Dmel\CG8289 – Uncharacterized protein, isoform B in Drosophila melanogaster [X2JFW6]

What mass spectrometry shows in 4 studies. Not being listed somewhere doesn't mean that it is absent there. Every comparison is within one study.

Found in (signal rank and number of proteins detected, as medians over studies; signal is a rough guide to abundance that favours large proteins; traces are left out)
* head; #1300 of 4600 (2 studies, 1200 to 1400)

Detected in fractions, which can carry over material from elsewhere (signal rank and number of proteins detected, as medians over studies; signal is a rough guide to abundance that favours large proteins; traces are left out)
* L2-4 cells, final pellet; #550 of 3300 (1 study)
* L2-4 cells, chromatin; #880 of 3400 (1 study)

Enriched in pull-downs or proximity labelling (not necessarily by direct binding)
* H2A.Z-FlagHA pull-down vs control pull-down [anti-FLAG pull-downs from Drosophila melanogaster ovaries]: quantified only in H2A.Z bait (n=3)